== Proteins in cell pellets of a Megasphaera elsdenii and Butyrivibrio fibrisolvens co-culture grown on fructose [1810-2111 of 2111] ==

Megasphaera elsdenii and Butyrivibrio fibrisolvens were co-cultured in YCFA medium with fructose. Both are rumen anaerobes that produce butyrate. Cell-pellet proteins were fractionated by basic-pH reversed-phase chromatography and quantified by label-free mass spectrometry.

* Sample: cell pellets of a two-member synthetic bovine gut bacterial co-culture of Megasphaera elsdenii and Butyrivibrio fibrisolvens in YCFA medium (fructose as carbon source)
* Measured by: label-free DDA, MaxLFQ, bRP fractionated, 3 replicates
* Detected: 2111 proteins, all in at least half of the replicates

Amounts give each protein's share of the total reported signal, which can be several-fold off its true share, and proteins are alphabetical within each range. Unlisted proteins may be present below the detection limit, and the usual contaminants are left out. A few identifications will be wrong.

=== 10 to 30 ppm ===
* AVO73485.1 – tRNA (uridine(34)/cytosine(34)/5-carboxymethylaminomethyluridine(34)-2'-O)-methyltransferase TrmL from Megasphaera elsdenii
* AVO73500.1 – alanine racemase from Megasphaera elsdenii
* AVO73503.1 – tetratricopeptide repeat protein from Megasphaera elsdenii
* AVO73527.1 – trpR protein from Megasphaera elsdenii
* AVO73549.1 – hypothetical protein C6362_00480 from Megasphaera elsdenii
* AVO73600.1 – type III-A CRISPR-associated RAMP protein Csm5 from Megasphaera elsdenii
* AVO73601.1 – type III-A CRISPR-associated RAMP protein Csm4 from Megasphaera elsdenii
* AVO73606.1 – CRISPR-associated endonuclease Cas1 from Megasphaera elsdenii
* AVO73615.1 – ATP--guanido phosphotransferase from Megasphaera elsdenii
* AVO73622.1 – ferredoxin from Megasphaera elsdenii
* AVO73697.1 – hypothetical protein C6362_01300 from Megasphaera elsdenii
* AVO73700.1 – M20 family peptidase from Megasphaera elsdenii
* AVO73713.1 – 5'/3'-nucleotidase SurE from Megasphaera elsdenii
* AVO73726.1 – penicillin-binding protein 1A from Megasphaera elsdenii
* AVO73732.1 – efflux RND transporter periplasmic adaptor subunit from Megasphaera elsdenii
* AVO73740.1 – ABC transporter ATP-binding protein from Megasphaera elsdenii
* AVO73767.1 – phosphate acyltransferase PlsX from Megasphaera elsdenii
* AVO73775.1 – LPS export ABC transporter periplasmic protein LptC from Megasphaera elsdenii
* AVO73792.1 – FAD-binding oxidoreductase from Megasphaera elsdenii
* AVO73857.1 – carbon monoxide dehydrogenase from Megasphaera elsdenii
* AVO73891.1 – hypothetical protein C6362_02405 from Megasphaera elsdenii
* AVO73893.1 – polysaccharide deacetylase family protein from Megasphaera elsdenii
* AVO73908.1 – tRNA (guanosine(46)-N7)-methyltransferase TrmB from Megasphaera elsdenii
* AVO73911.1 – imidazole glycerol phosphate synthase subunit HisF from Megasphaera elsdenii
* AVO73930.1 – TIGR00296 family protein from Megasphaera elsdenii
* AVO73936.1 – tryptophan synthase subunit beta from Megasphaera elsdenii
* AVO73993.1 – ketol-acid reductoisomerase from Megasphaera elsdenii
* AVO74043.1 – LysR family transcriptional regulator from Megasphaera elsdenii
* AVO74044.1 – hypothetical protein C6362_03265 from Megasphaera elsdenii
* AVO74062.1 – 16S rRNA (cytidine(1402)-2'-O)-methyltransferase from Megasphaera elsdenii
* AVO74064.1 – stage 0 sporulation family protein from Megasphaera elsdenii
* AVO74066.1 – thymidylate kinase from Megasphaera elsdenii
* AVO74115.1 – hydrogenase formation protein HypD from Megasphaera elsdenii
* AVO74126.1 – acyl-CoA dehydrogenase from Megasphaera elsdenii
* AVO74128.1 – hypothetical protein C6362_03800 from Megasphaera elsdenii
* AVO74134.1 – zinc-ribbon domain-containing protein from Megasphaera elsdenii
* AVO74281.1 – hypothetical protein C6362_04630 from Megasphaera elsdenii
* AVO74308.1 – DUF445 domain-containing protein from Megasphaera elsdenii
* AVO74309.1 – DUF445 domain-containing protein from Megasphaera elsdenii
* AVO74312.1 – radical SAM protein from Megasphaera elsdenii
* AVO74354.1 – DUF871 domain-containing protein from Megasphaera elsdenii
* AVO74356.1 – N-acetylmuramic acid 6-phosphate etherase from Megasphaera elsdenii
* AVO74386.1 – replicative DNA helicase from Megasphaera elsdenii
* AVO74396.1 – 2-dehydropantoate 2-reductase from Megasphaera elsdenii
* AVO74460.1 – sugar transferase from Megasphaera elsdenii
* AVO74535.1 – RluA family pseudouridine synthase from Megasphaera elsdenii
* AVO74544.1 – histidine phosphatase family protein from Megasphaera elsdenii
* AVO74694.1 – hypothetical protein C6362_07005 from Megasphaera elsdenii
* AVO74783.1 – 16S rRNA (cytosine(1402)-N(4))-methyltransferase RsmH from Megasphaera elsdenii
* AVO74816.1 – DUF1292 domain-containing protein from Megasphaera elsdenii
* AVO74866.1 – tRNA preQ1(34) S-adenosylmethionine ribosyltransferase-isomerase QueA from Megasphaera elsdenii
* AVO74867.1 – tRNA guanosine(34) transglycosylase Tgt from Megasphaera elsdenii
* AVO74879.1 – metal ABC transporter substrate-binding protein from Megasphaera elsdenii
* AVO74890.1 – oxidoreductase from Megasphaera elsdenii
* AVO74896.1 – exonuclease SbcCD subunit D from Megasphaera elsdenii
* AVO74913.1 – O-acetylhomoserine aminocarboxypropyltransferase/cysteine synthase from Megasphaera elsdenii
* AVO74920.1 – endonuclease MutS2 from Megasphaera elsdenii
* AVO74927.1 – HD domain-containing protein from Megasphaera elsdenii
* AVO74934.1 – transketolase from Megasphaera elsdenii
* AVO74935.1 – nicotinate phosphoribosyltransferase from Megasphaera elsdenii
* AVO74951.1 – excinuclease ABC subunit UvrA from Megasphaera elsdenii
* AVO74978.1 – hydroxyethylthiazole kinase from Megasphaera elsdenii
* AVO74994.1 – DNA-binding response regulator from Megasphaera elsdenii
* AVO75043.1 – hypothetical protein C6362_08930 from Megasphaera elsdenii
* AVO75068.1 – thymidine phosphorylase from Megasphaera elsdenii
* AVO75069.1 – 23S rRNA (uracil(1939)-C(5))-methyltransferase RlmD from Megasphaera elsdenii
* AVO75093.1 – S-adenosylmethionine decarboxylase proenzyme from Megasphaera elsdenii
* AVO75105.1 – dCTP deaminase from Megasphaera elsdenii
* AVO75112.1 – endolytic transglycosylase MltG from Megasphaera elsdenii
* AVO75121.1 – ATP-dependent endonuclease from Megasphaera elsdenii
* AVO75203.1 – DNA helicase PcrA from Megasphaera elsdenii
* AVO75207.1 – dTDP-glucose 4,6-dehydratase from Megasphaera elsdenii
* AVO75219.1 – amino acid ABC transporter permease from Megasphaera elsdenii
* AVO75225.1 – hydroxymethylbilane synthase from Megasphaera elsdenii
* AVO75246.1 – peptide chain release factor 3 from Megasphaera elsdenii
* AVO75273.1 – efflux RND transporter periplasmic adaptor subunit from Megasphaera elsdenii
* AVO75278.1 – hypothetical protein C6362_10170 from Megasphaera elsdenii
* AVO75289.1 – 1-deoxy-D-xylulose-5-phosphate reductoisomerase from Megasphaera elsdenii
* AVO75314.1 – type I-F CRISPR-associated endoribonuclease Cas6/Csy4 from Megasphaera elsdenii
* AVO75336.1 – glycosyltransferase family 1 protein from Megasphaera elsdenii
* AVO75341.1 – glycosyltransferase family 8 protein from Megasphaera elsdenii
* AVO75347.1 – S-methyl-5-thioribose-1-phosphate isomerase from Megasphaera elsdenii
* AVO75406.1 – thiamine pyridinylase from Megasphaera elsdenii
* AVO75434.1 – class II fumarate hydratase from Megasphaera elsdenii
* AVO75450.1 – SAM-dependent DNA methyltransferase from Megasphaera elsdenii
* AVO75474.1 – adenine deaminase from Megasphaera elsdenii
* AVO75480.1 – exopolyphosphatase from Megasphaera elsdenii
* AVO75614.1 – leucyl aminopeptidase from Megasphaera elsdenii
* CCC72502.1 – P-protein from Megasphaera elsdenii
* CCC73174.1 – RNA methyltransferase from Megasphaera elsdenii
* CS1D02G101600.1
* CS1D02G182600.1
* CS2B02G501000.1.cds1
* CS2D02G573000.1
* CS4D02G206100.1
* CS7B02G148000.1
* SHH02283.1 – argininosuccinate lyase from Butyrivibrio fibrisolvens
* SHH03784.1 – DNA segregation ATPase FtsK/SpoIIIE, S-DNA-T family from Butyrivibrio fibrisolvens
* SHH03904.1 – flagellar hook protein FlgE from Butyrivibrio fibrisolvens
* SHH04221.1 – hypothetical protein SAMN02745229_00070 from Butyrivibrio fibrisolvens
* SHH06073.1 – 4Fe-4S binding domain-containing protein from Butyrivibrio fibrisolvens
* SHH06296.1 – O-acetyl-ADP-ribose deacetylase (regulator of RNase III), contains Macro domain from Butyrivibrio fibrisolvens
* SHH06891.1 – hypothetical protein SAMN02745229_00142 from Butyrivibrio fibrisolvens
* SHH11075.1 – endo-1,4-beta-xylanase from Butyrivibrio fibrisolvens
* SHH13006.1 – TPR repeat from Butyrivibrio fibrisolvens
* SHH13036.1 – hypothetical protein SAMN02745229_00309 from Butyrivibrio fibrisolvens
* SHH13679.1 – HAD-superfamily subfamily IIA hydrolase, TIGR01457 from Butyrivibrio fibrisolvens
* SHH13989.1 – putative aldouronate transport system substrate-binding protein from Butyrivibrio fibrisolvens
* SHH41547.1 – FHA domain-containing protein from Butyrivibrio fibrisolvens
* SHH41953.1 – beta-galactosidase from Butyrivibrio fibrisolvens
* SHH42572.1 – radical SAM additional 4Fe4S-binding SPASM domain-containing protein from Butyrivibrio fibrisolvens
* SHH42705.1 – cell division protein FtsA from Butyrivibrio fibrisolvens
* SHH45126.1 – Metallo-beta-lactamase superfamily protein from Butyrivibrio fibrisolvens
* SHH48507.1 – hook-length control protein FliK from Butyrivibrio fibrisolvens
* SHH48863.1 – glycerol-3-phosphate dehydrogenase (NAD(P)+) from Butyrivibrio fibrisolvens
* SHH52577.1 – flagellar motor switch protein FliN/FliY from Butyrivibrio fibrisolvens
* SHH55648.1 – beta-glucosidase from Butyrivibrio fibrisolvens
* SHH56055.1 – hypothetical protein SAMN02745229_00671 from Butyrivibrio fibrisolvens
* SHH58046.1 – L-serine dehydratase from Butyrivibrio fibrisolvens
* SHH58216.1 – zinc transport system ATP-binding protein from Butyrivibrio fibrisolvens
* SHH69073.1 – putative multiple sugar transport system permease protein from Butyrivibrio fibrisolvens
* SHH69680.1 – hypothetical protein SAMN02745229_00849 from Butyrivibrio fibrisolvens
* SHH69867.1 – agmatine deiminase from Butyrivibrio fibrisolvens
* SHH70028.1 – RNA polymerase sigma-70 factor, ECF subfamily from Butyrivibrio fibrisolvens
* SHH70154.1 – hypothetical protein SAMN02745229_00868 from Butyrivibrio fibrisolvens
* SHH83128.1 – RNA polymerase sigma factor, sigma-70 family from Butyrivibrio fibrisolvens
* SHH83542.1 – chorismate mutase from Butyrivibrio fibrisolvens
* SHH84140.1 – DNA-binding transcriptional regulator, MarR family from Butyrivibrio fibrisolvens
* SHH85640.1 – acyl-CoA thioester hydrolase from Butyrivibrio fibrisolvens
* SHH88580.1 – glycogen operon protein from Butyrivibrio fibrisolvens
* SHH88728.1 – tRNA dimethylallyltransferase from Butyrivibrio fibrisolvens
* SHH89128.1 – LemA protein from Butyrivibrio fibrisolvens
* SHH89281.1 – putative multiple sugar transport system permease protein from Butyrivibrio fibrisolvens
* SHH90350.1 – hypothetical protein SAMN02745229_01142 from Butyrivibrio fibrisolvens
* SHH93470.1 – hypothetical protein SAMN02745229_01222 from Butyrivibrio fibrisolvens
* SHH93959.1 – Short-chain dehydrogenase from Butyrivibrio fibrisolvens
* SHH94127.1 – transcription termination factor Rho from Butyrivibrio fibrisolvens
* SHH94361.1 – nicotinamide-nucleotide amidase from Butyrivibrio fibrisolvens
* SHH94606.1 – hypothetical protein SAMN02745229_01280 from Butyrivibrio fibrisolvens
* SHH94829.1 – hypothetical protein SAMN02745229_01291 from Butyrivibrio fibrisolvens
* SHI02882.1 – hypothetical protein SAMN02745229_01304 from Butyrivibrio fibrisolvens
* SHI02998.1 – Glycosyl transferase family 11 from Butyrivibrio fibrisolvens
* SHI03064.1 – Glycosyl transferase family 2 from Butyrivibrio fibrisolvens
* SHI03760.1 – putative hydrolase of the HAD superfamily from Butyrivibrio fibrisolvens
* SHI03862.1 – undecaprenyl-phosphate 4-deoxy-4-formamido-L-arabinose transferase from Butyrivibrio fibrisolvens
* SHI03920.1 – hypothetical protein SAMN02745229_01358 from Butyrivibrio fibrisolvens
* SHI04078.1 – Glycosyltransferase family 52 from Butyrivibrio fibrisolvens
* SHI04682.1 – c-di-AMP phosphodiesterase, consists of a GGDEF-like and DHH domains from Butyrivibrio fibrisolvens
* SHI11162.1 – protein-tyrosine phosphatase from Butyrivibrio fibrisolvens
* SHI11175.1 – 2-isopropylmalate synthase from Butyrivibrio fibrisolvens
* SHI11599.1 – alpha-galactosidase from Butyrivibrio fibrisolvens
* SHI11820.1 – hydrogenase nickel incorporation protein HypB from Butyrivibrio fibrisolvens
* SHI15204.1 – cation-transporting ATPase E from Butyrivibrio fibrisolvens
* SHI15286.1 – hypothetical protein SAMN02745229_01690 from Butyrivibrio fibrisolvens
* SHI15375.1 – c-di-GMP-binding flagellar brake protein YcgR, contains PilZNR and PilZ domains from Butyrivibrio fibrisolvens
* SHI15595.1 – MgtE intracellular N domain-containing protein from Butyrivibrio fibrisolvens
* SHI15612.1 – flagellum-specific ATP synthase from Butyrivibrio fibrisolvens
* SHI15845.1 – transcriptional regulator, TetR family from Butyrivibrio fibrisolvens
* SHI15909.1 – Glyoxylase, beta-lactamase superfamily II from Butyrivibrio fibrisolvens
* SHI16710.1 – beta-galactosidase from Butyrivibrio fibrisolvens
* SHI17428.1 – N-acetylneuraminate synthase from Butyrivibrio fibrisolvens
* SHI17479.1 – hypothetical protein SAMN02745229_01859 from Butyrivibrio fibrisolvens
* SHI17545.1 – N6-L-threonylcarbamoyladenine synthase from Butyrivibrio fibrisolvens
* SHI18649.1 – hypothetical protein SAMN02745229_01955 from Butyrivibrio fibrisolvens
* SHI18838.1 – adenosylcobinamide kinase /adenosylcobinamide-phosphate guanylyltransferase from Butyrivibrio fibrisolvens
* SHI20481.1 – excinuclease ABC subunit A from Butyrivibrio fibrisolvens
* SHI20653.1 – putative holliday junction resolvase from Butyrivibrio fibrisolvens
* SHI20717.1 – 16S rRNA (uracil1498-N3)-methyltransferase from Butyrivibrio fibrisolvens
* SHI22002.1 – EDD domain protein, DegV family from Butyrivibrio fibrisolvens
* SHI22517.1 – hypothetical protein SAMN02745229_02196 from Butyrivibrio fibrisolvens
* SHI22547.1 – Nucleoside-diphosphate-sugar epimerase from Butyrivibrio fibrisolvens
* SHI23138.1 – DNA gyrase subunit A from Butyrivibrio fibrisolvens
* SHI23258.1 – radical SAM family uncharacterized protein from Butyrivibrio fibrisolvens
* SHI23265.1 – radical SAM-linked protein from Butyrivibrio fibrisolvens
* SHI23378.1 – Signal transduction histidine kinase from Butyrivibrio fibrisolvens
* SHI24118.1 – hypothetical protein SAMN02745229_02310 from Butyrivibrio fibrisolvens
* SHI24240.1 – ATP-binding cassette, subfamily F, member 3 from Butyrivibrio fibrisolvens
* SHI24375.1 – Isopropylmalate/homocitrate/citramalate synthases from Butyrivibrio fibrisolvens
* SHI25093.1 – Acetyltransferase (GNAT) family protein from Butyrivibrio fibrisolvens
* SHI25113.1 – TIGR04076 family protein from Butyrivibrio fibrisolvens
* SHI25352.1 – ribonuclease-3 family protein from Butyrivibrio fibrisolvens
* SHI25403.1 – hypothetical protein SAMN02745229_02442 from Butyrivibrio fibrisolvens
* SHI25466.1 – acetylornithine/N-succinyldiaminopimelate aminotransferase from Butyrivibrio fibrisolvens
* SHI25576.1 – flagellin from Butyrivibrio fibrisolvens
* SHI25588.1 – Ca-activated chloride channel family protein from Butyrivibrio fibrisolvens
* SHI25852.1 – fumarate hydratase subunit beta from Butyrivibrio fibrisolvens
* SHI25954.1 – hypothetical protein SAMN02745229_02495 from Butyrivibrio fibrisolvens
* SHI25986.1 – nitrogen fixation protein NifU from Butyrivibrio fibrisolvens
* SHI26015.1 – cobalt/nickel transport system ATP-binding protein from Butyrivibrio fibrisolvens
* SHI26117.1 – Signal transduction histidine kinase from Butyrivibrio fibrisolvens
* SHI26131.1 – UDP-N-acetylglucosamine-N-acetylmuramylpentapeptide N-acetylglucosamine transferase from Butyrivibrio fibrisolvens
* SHI27172.1 – energy-coupling factor transport system ATP-binding protein from Butyrivibrio fibrisolvens
* SHI27311.1 – AraC family transcriptional regulator from Butyrivibrio fibrisolvens
* SHI27317.1 – hypothetical protein SAMN02745229_02634 from Butyrivibrio fibrisolvens
* SHI27797.1 – GTP-binding protein HflX from Butyrivibrio fibrisolvens
* SHI27950.1 – Beta-xylosidase, GH43 family from Butyrivibrio fibrisolvens
* SHI28308.1 – Glycosyltransferase, GT2 family from Butyrivibrio fibrisolvens
* SHI28458.1 – flagellar hook-associated protein 2 from Butyrivibrio fibrisolvens
* SHI28525.1 – FlgN protein from Butyrivibrio fibrisolvens
* SHI28603.1 – methyl-accepting chemotaxis protein from Butyrivibrio fibrisolvens
* SHI28627.1 – transcription-repair coupling factor (superfamily II helicase) from Butyrivibrio fibrisolvens
* SHI28882.1 – BirA family transcriptional regulator, biotin operon repressor / biotin-[acetyl-CoA-carboxylase] ligase from Butyrivibrio fibrisolvens
* SHI28919.1 – putative TIM-barrel protein, nifR3 family from Butyrivibrio fibrisolvens
* SHI29034.1 – methionyl aminopeptidase from Butyrivibrio fibrisolvens
* SHI29196.1 – transcriptional regulator, BadM/Rrf2 family from Butyrivibrio fibrisolvens
* SHI29299.1 – tRNA nucleotidyltransferase (CCA-adding enzyme) from Butyrivibrio fibrisolvens
* SHI31138.1 – dTDP-4-dehydrorhamnose 3,5-epimerase from Butyrivibrio fibrisolvens
* SHI31335.1 – Glycosyltransferase involved in cell wall bisynthesis from Butyrivibrio fibrisolvens
* SHI33166.1 – RmlD substrate binding domain-containing protein from Butyrivibrio fibrisolvens
* SHI34827.1 – 16S rRNA (cytidine1402-2'-O)-methyltransferase from Butyrivibrio fibrisolvens
* SHI35334.1 – arabinogalactan oligomer / maltooligosaccharide transport system substrate-binding protein from Butyrivibrio fibrisolvens
* SHI36158.1 – Membrane-bound metallopeptidase from Butyrivibrio fibrisolvens
* SHI38156.1 – Lysophospholipase L1 from Butyrivibrio fibrisolvens
* SHI38707.1 – maltose alpha-D-glucosyltransferase/ alpha-amylase from Butyrivibrio fibrisolvens
* SHI40031.1 – molecular chaperone DnaJ from Butyrivibrio fibrisolvens
* SHI40578.1 – Polysaccharide pyruvyl transferase family protein WcaK from Butyrivibrio fibrisolvens
* SHI42067.1 – 23S rRNA (cytosine1962-C5)-methyltransferase from Butyrivibrio fibrisolvens
* SHI43775.1 – 1-acyl-sn-glycerol-3-phosphate acyltransferase from Butyrivibrio fibrisolvens
* SHI50256.1 – glutamate racemase from Butyrivibrio fibrisolvens
* SHI51508.1 – anaerobic ribonucleoside-triphosphate reductase activating protein from Butyrivibrio fibrisolvens
* SHI51560.1 – unsaturated rhamnogalacturonyl hydrolase from Butyrivibrio fibrisolvens
* SHI51848.1 – beta-mannosidase from Butyrivibrio fibrisolvens
* SHI52050.1 – UDP-N-acetylmuramate dehydrogenase from Butyrivibrio fibrisolvens
* SHI52220.1 – lipid kinase, YegS/Rv2252/BmrU family from Butyrivibrio fibrisolvens
* SHI52995.1 – RNA polymerase sigma-70 factor, ECF subfamily from Butyrivibrio fibrisolvens
* SHI58893.1 – hypothetical protein SAMN02745229_03319 from Butyrivibrio fibrisolvens
* SHI59108.1 – phosphoesterase RecJ domain-containing protein from Butyrivibrio fibrisolvens
* SHI60030.1 – DNA helicase-2 / ATP-dependent DNA helicase PcrA from Butyrivibrio fibrisolvens
* SHI60124.1 – 23S rRNA (uracil-5-)-methyltransferase RumA from Butyrivibrio fibrisolvens
* SHI60454.1 – Nucleotidyl transferase AbiEii toxin, Type IV TA system from Butyrivibrio fibrisolvens
* SHI62938.1 – hypothetical protein SAMN02745229_03377 from Butyrivibrio fibrisolvens
* SHI69826.1 – Right handed beta helix region from Butyrivibrio fibrisolvens
* SHI70567.1 – putative N6-adenine-specific DNA methylase from Butyrivibrio fibrisolvens
* SHI70655.1 – raffinose/stachyose/melibiose transport system substrate-binding protein from Butyrivibrio fibrisolvens
* SHI72965.1 – hypothetical protein SAMN02745229_03535 from Butyrivibrio fibrisolvens
* SHI73406.1 – hypothetical protein SAMN02745229_03546 from Butyrivibrio fibrisolvens
* SHI75023.1 – DNA-binding transcriptional regulator, GntR family from Butyrivibrio fibrisolvens
* SHI76280.1 – beta-glucosidase from Butyrivibrio fibrisolvens
* SHI78413.1 – hypothetical protein SAMN02745229_03622 from Butyrivibrio fibrisolvens
* SHI78906.1 – Acetyltransferase (GNAT) family protein from Butyrivibrio fibrisolvens
* SHI80116.1 – EDD domain protein, DegV family from Butyrivibrio fibrisolvens
* SHI83117.1 – Enterochelin esterase from Butyrivibrio fibrisolvens
* SHI88303.1 – WxcM-like, C-terminal from Butyrivibrio fibrisolvens
* SHI92260.1 – chorismate mutase from Butyrivibrio fibrisolvens
* SHI94927.1 – uncharacterized protein SAMN02745229_03881 from Butyrivibrio fibrisolvens
* SHI95015.1 – hypothetical protein SAMN02745229_03883 from Butyrivibrio fibrisolvens
* SHI96713.1 – Cro/C1-type HTH DNA-binding domain-containing protein from Butyrivibrio fibrisolvens
* SHI97132.1 – hypothetical protein SAMN02745229_03915 from Butyrivibrio fibrisolvens
* SHI99331.1 – capsular exopolysaccharide family from Butyrivibrio fibrisolvens
* SHJ01379.1 – polar amino acid transport system substrate-binding protein from Butyrivibrio fibrisolvens
* SHJ02465.1 – hypothetical protein SAMN02745229_03990 from Butyrivibrio fibrisolvens
* SHJ03085.1 – altronate hydrolase from Butyrivibrio fibrisolvens
* SHJ04578.1 – protein of unknown function from Butyrivibrio fibrisolvens
* SHJ04772.1 – ATP-dependent Lon protease from Butyrivibrio fibrisolvens
* SHJ07763.1 – Methyltransferase domain-containing protein from Butyrivibrio fibrisolvens
* SHJ10340.1 – ATP-binding cassette, subfamily B from Butyrivibrio fibrisolvens
* SHJ10982.1 – adenosylcobyric acid synthase (glutamine-hydrolysing) from Butyrivibrio fibrisolvens
* WP_014015279.1 – uracil-DNA glycosylase family protein from Megasphaera elsdenii
* WP_014016222.1 – response regulator from Megasphaera elsdenii
* WP_014016325.1 – TRAM domain-containing protein from Megasphaera elsdenii

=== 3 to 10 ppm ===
* AVO73562.1 – bifunctional oligoribonuclease/PAP phosphatase NrnA from Megasphaera elsdenii
* AVO73753.1 – phosphonate ABC transporter substrate-binding protein from Megasphaera elsdenii
* AVO74090.1 – amidohydrolase from Megasphaera elsdenii
* AVO74224.1 – DUF2088 domain-containing protein from Megasphaera elsdenii
* AVO74510.1 – central glycolytic regulator from Megasphaera elsdenii
* AVO74589.1 – nickel pincer cofactor biosynthesis protein LarB from Megasphaera elsdenii
* AVO74750.1 – PHP domain-containing protein from Megasphaera elsdenii
* AVO74798.1 – glycosyltransferase family 9 protein from Megasphaera elsdenii
* AVO75229.1 – phosphogluconate dehydrogenase (NADP(+)-dependent, decarboxylating) from Megasphaera elsdenii
* SHH04374.1 – hypothetical protein SAMN02745229_00074 from Butyrivibrio fibrisolvens
* SHH10975.1 – Acetyltransferase (GNAT) family protein from Butyrivibrio fibrisolvens
* SHH12339.1 – beta-galactosidase from Butyrivibrio fibrisolvens
* SHH12410.1 – putative aldouronate transport system permease protein from Butyrivibrio fibrisolvens
* SHH13951.1 – hypothetical protein SAMN02745229_00333 from Butyrivibrio fibrisolvens
* SHH42362.1 – NADPH-dependent glutamate synthase beta chain from Butyrivibrio fibrisolvens
* SHH42933.1 – 8-oxo-dGTP diphosphatase from Butyrivibrio fibrisolvens
* SHH44599.1 – hypothetical protein SAMN02745229_00463 from Butyrivibrio fibrisolvens
* SHH48930.1 – alcohol dehydrogenase from Butyrivibrio fibrisolvens
* SHH52133.1 – histidinol-phosphatase (PHP family) from Butyrivibrio fibrisolvens
* SHH58556.1 – Methyltransferase domain-containing protein from Butyrivibrio fibrisolvens
* SHH68736.1 – Cell Wall Hydrolase from Butyrivibrio fibrisolvens
* SHH85568.1 – flagellin C-terminal helical region from Butyrivibrio fibrisolvens
* SHH88049.1 – diguanylate cyclase (GGDEF) domain-containing protein from Butyrivibrio fibrisolvens
* SHH88871.1 – penicillin-binding protein 2 from Butyrivibrio fibrisolvens
* SHH90745.1 – Methyltransferase domain-containing protein from Butyrivibrio fibrisolvens
* SHH93421.1 – Methyltransferase domain-containing protein from Butyrivibrio fibrisolvens
* SHI04606.1 – adapter protein MecA 1/2 from Butyrivibrio fibrisolvens
* SHI10633.1 – putative membrane protein from Butyrivibrio fibrisolvens
* SHI13895.1 – hypothetical protein SAMN02745229_01656 from Butyrivibrio fibrisolvens
* SHI13926.1 – DNA phosphorothioation-dependent restriction protein DptG from Butyrivibrio fibrisolvens
* SHI16844.1 – flagellin from Butyrivibrio fibrisolvens
* SHI25183.1 – hypothetical protein SAMN02745229_02410 from Butyrivibrio fibrisolvens
* SHI28444.1 – Tetratricopeptide repeat-containing protein from Butyrivibrio fibrisolvens
* SHI30074.1 – Uncharacterized protein YqfA, UPF0365 family from Butyrivibrio fibrisolvens
* SHI39334.1 – ABC-2 type transport system ATP-binding protein from Butyrivibrio fibrisolvens
* SHI40075.1 – Flavodoxin from Butyrivibrio fibrisolvens
* SHI74693.1 – DNA-binding response regulator, OmpR family, contains REC and winged-helix (wHTH) domain from Butyrivibrio fibrisolvens
* SHI75778.1 – D-alanyl-D-alanine dipeptidase from Butyrivibrio fibrisolvens
* SHI86861.1 – protein of unknown function from Butyrivibrio fibrisolvens
* SHI92655.1 – transcriptional regulator, TetR family from Butyrivibrio fibrisolvens
* SHI97392.1 – hypothetical protein SAMN02745229_03921, partial from Butyrivibrio fibrisolvens
* SHJ01334.1 – tRNA-specific 2-thiouridylase from Butyrivibrio fibrisolvens